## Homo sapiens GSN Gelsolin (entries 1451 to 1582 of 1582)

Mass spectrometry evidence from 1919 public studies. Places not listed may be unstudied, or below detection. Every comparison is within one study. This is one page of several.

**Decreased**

- human KOLF2.1J iPSCs differentiated into neurons in culture; day 28 of neuronal differentiation vs undifferentiated iPSCs: 3.3x (n=5)
- human NGN3-inducible iPSC-derived neurons (NGN3m line) differentiated in culture; day 5 vs day 0 of doxycycline-induced NGN3 differentiation: 3.4x (n=3)
- human NGN3-inducible iPSC-derived neurons (NGN3m line) differentiated in culture; day 5 vs day 3 of doxycycline-induced NGN3 differentiation: 2.4x (n=3)
- human Ff-I01 iPSCs differentiated into hepatocyte-like cells in 2D culture; day 7 of differentiation vs day 0 iPSCs: 1.9x (n=3)
- human JeKo-1 mantle cell lymphoma cells with CRISPR activation; RNF19B activation vs non-targeting control, both after CTL019 CAR-T cells: 1.5x (n=3)
- human K029A melanoma cells; pitavastatin plus GGPP vs pitavastatin alone, in BRAF-inhibitor resistant cells: 1.4x (n=3)
- human K562 chronic myeloid leukemia cells and their imatinib-resistant derivative ImR; imatinib-resistant ImR vs parental K562, both drug-free: 1.5x (n=4)
- fresh-frozen tumour tissue from patients with liver or bile duct cancers; hepatocellular carcinoma vs intrahepatic cholangiocarcinoma on normal liver: 4.1x (n=6)
- human LM3 hepatocellular carcinoma cells; MALAT1 knockdown vs negative control: 1.7x (n=3)
- human LNCaP prostate cancer cells vs human RWPE-1 benign prostate epithelial cells; LNCaP prostate cancer cells vs benign RWPE-1 cells, both in MEM: 22x (n=3)
- human MCF7 breast cancer cells; long-term estrogen-deprived (LTED) vs parental, both serum-starved and unstimulated: 1.5x (n=3)
- human MCF7 breast cancer cells; tamoxifen-resistant (TAMR) vs parental, both serum-starved and unstimulated: 4.1x (n=3)
- human MCF7 breast cancer cells; long-term estrogen-deprived (LTED) cells in their own estrogen-free medium vs parental cells in normal medium: 1.6x (n=3)
- human MCF7 breast cancer cells; tamoxifen-resistant (TAMR) cells with 4-hydroxytamoxifen vs parental cells in normal medium: 3x (n=3)
- human MCF7 breast cancer cells; long-term estrogen deprivation vs parental regular medium: 1.8x (n=3)
- human MDA-MB-231 breast cancer cells; BMH-21 (18 h) vs untreated: 1.7x (n=5)
- human MDA-MB-231 triple-negative breast cancer cells; TR-57 (150 nM, 48 h) vs DMSO vehicle: 1.5x (n=11)
- human MKL-1 Merkel cell carcinoma cells; TA shRNA knockdown vs wild type (10 days): 1.7x (n=3)
- human OCI-AML3 acute myeloid leukemia cells with doxycycline-induced sgRNA expression; ALAS1 sgRNA vs scrambled sgRNA, 6 days after doxycycline: 1.6x (n=4)
- human PC3 prostate cancer cells vs human RWPE-1 benign prostate epithelial cells; PC3 prostate cancer cells vs benign RWPE-1 cells, both in MEM: 2x (n=3)
- neurons differentiated from human pluripotent stem cells; fragile X syndrome vs control: 1.6x (n=4)
- human induced pluripotent stem cell-derived retinal pigment epithelium monolayers; 48 h after enzymatic dissociation vs undissociated monolayer: 1.6x (n=3)
- human RPE1 cells arrested in G1 with palbociclib; enlarged cells vs contact-inhibited cells, both in palbociclib for 6 days: 2x (n=3)
- in vitro differentiated human SGBS adipocytes; 10 µM TBBPS vs DMSO (4 days): 1.5x (n=4)
- in vitro differentiated human SGBS adipocytes; rosiglitazone vs DMSO (8 days): 1.7x (n=3)
- in vitro differentiated human SGBS adipocytes; 10 µM TBBPS vs DMSO (8 days): 1.7x (n=4)
- human SH-SY5Y neuroblastoma cells; differentiation for 10 days vs undifferentiated, wild type: 1.7x (n=3)
- human SK-BR-3 breast cancer cells; lapatinib plus human serum vs lapatinib alone: 1.9x (n=2)
- skin biopsies of human volunteers and psoriasis patients; psoriatic lesional skin vs healthy skin: 2.2x (n=5)
- skin biopsies of human volunteers and psoriasis patients; lesional vs normally looking skin of psoriasis patients: 1.9x (n=5)
- full-thickness skin biopsies from leg wounds of healthy older adults; 2 days after wounding vs 1 day after wounding: 1.6x (n=14)
- full-thickness skin biopsies from leg wounds of healthy older adults; 7 days after wounding vs 1 day after wounding: 1.6x (n=14)
- formalin-fixed paraffin-embedded soft tissue sarcoma tumours from patients; synovial sarcoma vs undifferentiated pleomorphic sarcoma: 2.5x (n=8)
- sonicate fluid from arthroplasty components removed at revision surgery from people; periprosthetic joint infection vs non-infectious arthroplasty failure: 1.7x (n=24)
- tear fluid collected on Schirmer strips from human adults; Sjögren's syndrome dry eye vs healthy subjects: 8.5x (n=6)
- serum-free conditioned medium from PMA-differentiated human THP-1 macrophages; M1 polarisation (IFN-γ and LPS) vs unpolarised M0: 1.9x (n=3)
- human U-2 OS osteosarcoma cells; CPSF6 knockdown vs non-silencing control, both at 37 °C: 1.7x (n=4)
- human U-2 OS osteosarcoma cells; CPSF6 knockdown vs non-silencing control, both at 39 °C: 1.7x (n=4)
- human U-2 OS osteosarcoma cells; 32 °C vs 37 °C in non-silencing control cells: 1.6x (n=4)
- human UM-Chor1 chordoma cells expressing Cas9; TBXT-inhibiting DARPin D4 vs control DARPin E3_5, both with non-targeting sgRNA: 1.5x (n=3)
- human WERI-RB1 retinoblastoma cells; etoposide-resistant WERI-ETOR vs parental WERI-RB1: 4.5x (n=5)

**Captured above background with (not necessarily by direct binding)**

- newly synthesized proteins enriched by click chemistry from culture medium of human A375 melanoma cells; AHA-labeled newly synthesized protein enrichment vs methionine-only negative control, both untreated: 23x (n=4)
- anti-HA pull-downs from human A549 cells expressing HA-tagged viral proteins; HA-SARS-CoV ORF9b pull-down vs control pull-down: 5x (n=4)
- StcE E447D mucin pull-downs from human Capan-2 pancreatic cancer cell lysate vs human Capan-2 pancreatic cancer cell lysate; StcE E447D pull-down vs unenriched lysate: 91x (n=3)
- co-immunoprecipitates from transfected human cells; IL-23alpha co-IP vs empty vector, both UV-irradiated: 24x (n=3)
- biotinylated DNA pull-downs from nuclear extracts of human glioblastoma stem cells; IQGAP3 promoter region 1 DNA pull-down vs control pull-down: quantified only in promoter region 1 (n=2)
- anti-FLAG pull-downs from human HCT116 cells; FLAG-BGRL pull-down vs empty vector: 2.3x (n=6)
- anti-GFP pull-downs from human HCT116 cells; UTP4-GFP pull-down vs control: 6.7x (n=3)
- streptavidin pull-downs from human HCT116 cells; RPN11-tag pull-down vs untagged wild-type control, both crosslinked: 3.5x (n=2)
- GFP-Trap pull-downs from human HEK-293 T-REx Flp-In cells; GFP-METTL9 pull-down vs GFP alone: quantified only in GFP-METTL9 (n=3)
- immunoprecipitates from human HEK293T cells; anti-GFP vs anti-IgG pull-down, cells expressing GFP: quantified only in anti-GFP, GFP (n=3)
- immunoprecipitates from human HEK293T cells; anti-GFP vs anti-IgG pull-down, cells expressing GFP-SPP: quantified only in anti-GFP, GFP-SPP (n=3)
- immunoprecipitates from human HEK293T cells; anti-GFP vs anti-IgG pull-down, cells expressing mRFP-Q74 and GFP: quantified only in anti-GFP, Q74+GFP (n=3)
- immunoprecipitates from human HEK293T cells; anti-GFP vs anti-IgG pull-down, cells expressing mRFP-Q74 and GFP-SPP: quantified only in anti-GFP, Q74+SPP (n=3)
- anti-FLAG pull-downs from human HEK293T cells; induced MC089-FLAG pull-down vs empty vector pull-down: 4x (n=4)
- anti-FLAG pull-downs from human HKE3 cells; FLAG-BGRL pull-down vs empty vector: 3.8x (n=8)
- anti-MPO immunoprecipitates from nuclei of human umbilical vein endothelial cells (HUVEC); anti-MPO pull-down after 1 ug/ml MPO for 8 h vs anti-MPO pull-down from untreated cells: quantified only in MPO 8 h (n=3)
- affinity purifications from immortalized normal human astrocytes; CCDC88A-ALK pull-down vs empty vector pull-down: 2.2x (n=3)
- StcE E447D mucin pull-downs from human K562 leukemia cell lysate vs human K562 leukemia cell lysate; StcE E447D pull-down vs unenriched lysate: 230x (n=3)
- streptavidin pull-downs of cell-surface proximity-labelled human MEL562 melanoma cells; TLR7 probe vs IgG control: 12x (n=3)
- anti-EVI1 immunoprecipitates from nuclear lysates of human MUTZ3 cells vs IgG control immunoprecipitates from nuclear lysates of human MUTZ3 cells; EVI1 IP vs IgG IP, in 4x PLASS control cells: quantified only in EVI1 IP PLASS (n=3)
- StcE E447D mucin pull-downs from human OVCAR-3 ovarian cancer cell lysate vs human OVCAR-3 ovarian cancer cell lysate; StcE E447D pull-down vs unenriched lysate: 80x (n=3)
- primary high-grade serous ovarian cancer cells derived from patient ascites and cultured ex vivo; 3D spheres enriched for cancer stem cells vs adherent 2D culture: 2.6x (n=10)
- StcE E447D mucin pull-downs from human SK-BR-3 breast cancer cell lysate vs human SK-BR-3 breast cancer cell lysate; StcE E447D pull-down vs unenriched lysate: 35x (n=3)
- streptavidin pull-downs from human U87MG glioma cells; endocytosed biotinylated capture vs control capture, hypoxia: 3x (n=3)

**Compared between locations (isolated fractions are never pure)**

- Homo sapiens; embryonal carcinoma cells vs foreskin fibroblasts: 10x lower (n=3)
- Homo sapiens Achilles tendon; interfascicular matrix vs fascicles, middle-aged Achilles tendon: 4x higher (n=5)
- Homo sapiens Achilles tendon; interfascicular matrix vs fascicles, old Achilles tendon: 4.3x higher (n=4)
- Homo sapiens; primary adipocytes vs stromal vascular fraction: 5x lower (n=7)
- guanidine-HCl extracts of thoracic aortic aneurysm tissue from patients; anion exchange late peak vs protein extract: 1.8x lower (n=3)
- guanidine-HCl extracts of thoracic aortic aneurysm tissue from patients; anion exchange early peak vs protein extract: 1.6x lower (n=3)
- guanidine-HCl extracts of thoracic aortic aneurysm tissue from patients; heparin cation exchange peak vs protein extract: 1.9x higher (n=4)
- Homo sapiens ascites; EV-rich SEC fraction vs bulk protein SEC fraction: 2.2x lower (n=12)
- Homo sapiens; blood outgrowth endothelial cells vs umbilical vein endothelial cells, both untreated: 1.5x higher (n=3)
- extracellular vesicles isolated by density gradient from postmortem brain tissue of individuals with Alzheimer's disease; density fraction 8 vs fraction 1: 2x lower (n=5)
- archival FFPE triple-negative breast cancer tissue, laser-microdissected cellular neighborhoods; immune-enriched vs tumor-enriched cellular neighborhood: 3.6x higher (n=4)
- Homo sapiens CD4+ T cells; nucleus vs cytosol, resting cells: 2.5x lower (n=3)
- Homo sapiens CD4+ T cells; membrane/organelle fraction vs cytosol, resting cells: 3.6x lower (n=3)
- Homo sapiens; artery vs adjacent parenchyma, non-demented control: 2.4x higher (n=4)
- cortical brain tissue of healthy adult humans; isolated cerebral vessels vs bulk cortical tissue: 3.7x lower (n=4)
- Homo sapiens; dermal interstitial fluid vs blood plasma: 6.2x higher (n=5)
- conditioned medium of human DiFi colorectal cancer cells; exomeres vs extracellular vesicle pellet, 2D culture: 7.1x higher (n=3)
- conditioned medium of human DiFi colorectal cancer cells; supermeres vs extracellular vesicle pellet, 2D culture: 11x higher (n=3)
- Homo sapiens; embryonic stem cells vs foreskin fibroblasts: 39x lower (n=3)
- laser-microdissected epithelial cells from human fallopian tube lesions and high-grade serous carcinoma; FOXJ1-positive vs FOXJ1-negative epithelium: 2.2x lower (n=25)
- Homo sapiens; fibroblasts vs embryonic stem cells: 4.9x higher (n=3)
- laser-capture microdissected formalin-fixed lung tissue from humans; fibroblastic foci vs IPF alveoli: 1.5x higher (n=12)
- Homo sapiens; fibroblasts vs iPSCs: 8x higher (n=3)
- Homo sapiens; foreskin fibroblasts vs H9 embryonic stem cells: 4.2x higher (n=3)
- Homo sapiens; foreskin fibroblasts vs HS980 embryonic stem cells: 4.8x higher (n=3)
- Homo sapiens foreskin fibroblasts; nuclear vs cytoplasmic fraction, mock-infected: 8.2x lower (n=3)
- Homo sapiens; tumor cell regions vs cancer-associated fibroblast regions: 1.9x lower (n=3)
- Homo sapiens HBMEC/ciB cells; plasma membrane vs crude membrane in HBMEC/ciB cells: 1.5x higher (n=3)
- Homo sapiens plasma membrane; HBMEC/ciB vs hCMEC/D3 plasma membrane: 1.6x higher (n=3)
- Homo sapiens; HCT116 vs HCT15 cells, both with BSA vehicle: 1.8x higher (n=6)
- human HEK293T cells expressing cleavable epitope-tagged REEP5; microsomes vs cell lysate: 2x higher (n=3)
- Homo sapiens; hepatic stellate cells vs hepatocytes: 19x higher (n=3)
- Homo sapiens; HT-29 cells vs iPSCs: 6.2x higher (n=3)
- Homo sapiens; HUVECs vs iPSCs: 5.3x higher (n=3)
- Homo sapiens; hiPS cells vs HEK293 cells, both carrying inducible KRAB-dCas9: 3.2x higher (n=3)
- Homo sapiens iPSC-derived cortical neurons; neurites vs somata, wild-type ZNF804A: 1.6x higher (n=5)
- Homo sapiens; KURAMOCHI vs OVSAHO cells: 7.9x higher (n=6)
- Homo sapiens; KURAMOCHI vs NIHOVCAR3 cells: 2.8x higher (n=6)
- Homo sapiens; KURAMOCHI vs CAOV3 cells: 5.4x higher (n=6)
- sorted cells of the IDH1-mutant astrocytoma-derived line LGG275 after growth factor withdrawal; CD44-negative GLAST-negative oligodendrocyte-like cells vs CD44-positive GLAST-positive astrocyte-like cells: 4.8x lower (n=3)
- Homo sapiens; liver sinusoidal endothelial cells vs hepatocytes: 5.4x higher (n=3)
- Homo sapiens; low-density vs normal-density neutrophils, both from G-CSF-treated donors: 1.8x lower (n=6)
- Homo sapiens; MCF-7 vs HEK293 cells: 16x higher (n=3)
- extracellular vesicles from human MDA-MB-231 breast cancer cells; MoVes vs small EVs: 1.6x lower (n=3)
- Homo sapiens; monocytes vs CD8+ T cells: 12x higher (n=4)
- serum-free conditioned medium of human MRC5 lung fibroblasts; extracellular vesicle fraction vs soluble factor fraction: 4.4x lower (n=5)
- Homo sapiens; ductal organoids vs exocrine tissue: 6.6x higher (n=2)
- Homo sapiens; islets vs exocrine tissue, non-pregnant: 3x higher (n=6)
- Homo sapiens prefrontal cortex; large EVs vs small EVs, both from non-demented controls: 3.8x lower (n=3, technical repeats)
- Homo sapiens; red blood cells vs dermal interstitial fluid: 250x lower (n=5)
- Homo sapiens; RKO cells vs iPSCs: 1.7x higher (n=3)
- Homo sapiens; tumor cell compartment vs stroma compartment, primary tumor: 9.7x lower (n=12)
- formalin-fixed paraffin-embedded mid-gestation human fetal brain tissue (14-16 gestational weeks); spinal cord vs cerebral cortex: 2.9x higher (n=6)
- Homo sapiens; subacromial bursa vs supraspinatus tendon: 1.4x lower (n=7)
- human SW480 colorectal cancer cells; small extracellular vesicles vs cell lysate: 8.6x higher (n=3)
- human SW480 colorectal cancer cells; large extracellular vesicles vs cell lysate: 11x higher (n=3)
- human SW480 colorectal cancer cells; small membrane-bound remnants vs cell lysate: 7.8x higher (n=3)
- Homo sapiens trophectoderm stem cells; extruded nanovesicles vs whole cell lysate: 7.1x lower (n=5)
- Homo sapiens; whole adipose tissue vs stromal vascular fraction: 1.6x lower (n=7)
- Homo sapiens white matter; purified myelin vs white matter homogenate: 1.6x lower (n=2)
- laser-microdissected formalin-fixed post-mortem human brain tissue; white matter vs cortex in control brain: 5.9x higher (n=3)

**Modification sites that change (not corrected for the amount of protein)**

- K193 GlyGly(K) remnant of ubiquitin and ISG15 conjugation (P06396): lipid droplets isolated from oleic acid-treated, Mycobacterium tuberculosis-infected human THP-1 macrophages; ISG15 knockdown vs control: 2x lower (n=3)
- K289 ubiquitylation (GlyGly on lysine) (P06396): left atrial appendage tissue of patients undergoing cardiac valve surgery; atrial fibrillation vs sinus rhythm: 2.1x higher (n=3)
- K360 ubiquitination (GlyGly on lysine) (P06396): human HepG2 cells stably transduced with lentivirus; serpinc1 overexpression vs control lentivirus: 2.3x higher (n=3)
- K675 acetylation (P06396): human HAP1 cells; MS-275 (3 µM, 24 h) vs untreated: 1.9x higher (n=3)
- K675 acetylation (P06396): human HAP1 cells; HDAC3 knockout with catalytically inactive HDAC3 vs wild type: 1.7x higher (n=3)
- K675 ubiquitylation (GlyGly on lysine) (P06396): left atrial appendage tissue of patients undergoing cardiac valve surgery; atrial fibrillation vs sinus rhythm: 1.6x higher (n=3)